Glycine max acetylornithine transaminase (LOC100797501)

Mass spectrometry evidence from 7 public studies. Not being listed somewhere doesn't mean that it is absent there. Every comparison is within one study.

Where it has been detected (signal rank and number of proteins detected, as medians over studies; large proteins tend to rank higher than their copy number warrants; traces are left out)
- alternative protein food	#1100 of 4300 (1 study)
- root	#1500 of 5500 (1 study)
- seed	#1700 of 3500 (1 study)
- leaf	#1300 of 1900 (3 studies, 900 to 1400)
- radicle	#1700 of 3100 (1 study)